# Protein angel homolog 1 (ANGEL1) in Homo sapiens

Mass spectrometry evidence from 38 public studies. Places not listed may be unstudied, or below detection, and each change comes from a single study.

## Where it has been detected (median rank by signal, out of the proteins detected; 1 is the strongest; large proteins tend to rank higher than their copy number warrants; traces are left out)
- JJN-3 cells | rank 4200 of 8400 (1 study)
- induced hepatocytes | rank 3900 of 5900 (1 study)
- HAP1 cells | rank 4800 of 7100 (1 study)
- HCT116 cells | rank 5400 of 8700 (3 studies, 3800 to 6600)
- MIA PaCa-2 cells | rank 4800 of 7000 (1 study)
- NCI-H1568 cells | rank 5000 of 7200 (1 study)
- NCI-H660 cells | rank 5800 of 9500 (1 study)
- D283 Med cells | rank 5800 of 9600 (1 study)
- NCI-H929 cells | rank 5600 of 8500 (1 study)
- SK-MEL-28 cells | rank 6500 of 11000 (1 study)
- HEK293T cells | rank 5900 of 8600 (3 studies, 4400 to 6400)
- A549 cells (Homo sapiens with Influenza A virus) | rank 6100 of 8800 (2 studies, 5900 to 6300)
- MDA-MB-468 cells | rank 7500 of 11000 (1 study)

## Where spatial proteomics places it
- Golgi apparatus, including endosome and lysosome | MCF7 cells, NCI-H322 cells

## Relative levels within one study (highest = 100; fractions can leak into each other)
- MCF7 cells 100, HCC1569 cells 79, LCC2 cells 78, HCC1937 cells 73, down to HCC1187 cells 54
- HCC38 cells 100, MCF7 cells 87, HCC1419 cells 78, CAL-51 cells 68, down to BT-20 cells 44

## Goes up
- covalent PIN1 inhibitor CL71 vs DMSO [cultured human cells]: 1.3× (n=2)
- induced hepatocytes vs iPSCs, both control [induced hepatocytes differentiated from human iPSCs in culture vs human induced pluripotent stem cells]: 2.1× (n=5)
- imatinib-resistant ImR vs parental K562, both drug-free [human K562 chronic myeloid leukemia cells and their imatinib-resistant derivative ImR]: 1.6× (n=4)
- co-culture with neural progenitor cells vs spheroids alone [human MCF-7 breast cancer cells FACS-sorted from 3D spheroids]: 1.3× (n=4)
- JWJ-01-306 (5 days) vs DMSO [human pancreatic ductal adenocarcinoma cells]: 1.7× (n=3)

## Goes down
- luminespib vs DMSO [CT5-3hTERT cancer-associated fibroblast spheroids]: 2.7× (n=3)
- Torin vs DMSO [cultured human cells (FamC set)]: 1.3× (n=4)
- chronic heat stress 39 °C for 1 day vs 37 °C, Hsp90α knockout [human HEK293T cells]: 1.5× (n=3)
- chronic heat stress 39 °C for 4 days vs 37 °C, Hsp90α knockout [human HEK293T cells]: 1.8× (n=3)
- chronic heat stress 39 °C for 1 day vs 37 °C, Hsp90β knockout [human HEK293T cells]: 1.7× (n=3)
- chronic heat stress 39 °C for 4 days vs 37 °C, Hsp90β knockout [human HEK293T cells]: 1.6× (n=3)
- narciclasine (24 h) vs DMSO [human HMC3 microglial cells]: 2.1× (n=3)
- long-term estrogen-deprived (LTED) vs parental, both serum-starved and unstimulated [human MCF7 breast cancer cells]: 6.8× (n=3)
- tamoxifen-resistant (TAMR) vs parental, both serum-starved and unstimulated [human MCF7 breast cancer cells]: 2.4× (n=3)
- long-term estrogen-deprived (LTED) cells in their own estrogen-free medium vs parental cells in normal medium [human MCF7 breast cancer cells]: 3× (n=3)
- tamoxifen-resistant (TAMR) cells with 4-hydroxytamoxifen vs parental cells in normal medium [human MCF7 breast cancer cells]: 1.9× (n=3)
- long-term estrogen deprivation vs parental regular medium [human MCF7 breast cancer cells]: 2.4× (n=3)
- day 59 duct-like organoids vs day 13 pancreatic progenitors [pancreatic cells differentiated in vitro from human embryonic stem cell line HUES8]: 1.9× (n=3)
- compound T (48 h) vs DMSO [human PC3 cells]: 1.8× (n=3)
- 10 µM TBBPA vs DMSO (4 days) [in vitro differentiated human SGBS adipocytes]: quantified only in DMSO 4 days (n=4)
- 10 µM TBBPA vs DMSO (8 days) [in vitro differentiated human SGBS adipocytes]: 2.9× (n=4)
- SW620 vs SW480 cells [human SW620 colorectal adenocarcinoma cells vs human SW480 colorectal adenocarcinoma cells]: 1.4× (n=3)

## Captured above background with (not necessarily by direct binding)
- TurboID-CFTR WT pull-down vs non-transfected cells [streptavidin pull-downs of biotinylated proteins from human HEK293 cells]: quantified only in TurboID-CFTR WT (n=4)
- FLAG-TOM20 pull-down vs control pull-down [anti-FLAG pull-downs of mitochondria from human HEK293 Flp-In T-REx cells]: 4× (n=4)
- ZDHHC7(L57G) vs wild-type ZDHHC7, both labelled with 20-Bz probe [probe-labelled, click-enriched proteins from human HEK293T cells overexpressing ZDHHC7]: quantified only in L57G mutant (n=4)
- FLAG-USP19 pull-down vs FLAG-MXRA8 pull-down [anti-FLAG pull-downs from human HEK293T cells]: 2.8× (n=4)
- TOMM22-FLAG pull-down vs empty vector pull-down, both after tBu-PhoX crosslinking [anti-FLAG pull-downs from mitochondria of human HEK293T cells]: quantified only in TOMM22-FLAG crosslinked (n=5)
- 5' cap0 ssRNA vs 5' hydroxyl ssRNA [nucleic acid affinity pull-downs from lysates of human THP-1 cells]: quantified only in ssRNA-CAP0 (n=3)
- 5' cap0 dsRNA vs 5' hydroxyl dsRNA [nucleic acid affinity pull-downs from lysates of human THP-1 cells]: quantified only in dsRNA-CAP0 (n=4)
- APEX2-ULK1-K46I vs APEX2 alone, both tethered to mitochondria [APEX2 proximity-labelling streptavidin pull-downs from human U2OS Flp-In T-REx cells expressing mitochondria-anchored FRB-FIS1]: quantified only in ULK1 K46I (n=3)

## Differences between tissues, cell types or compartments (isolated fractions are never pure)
- late vs early endosomes, infected without amphotericin B [Homo sapiens A549 cells]: 1.7× higher (n=3)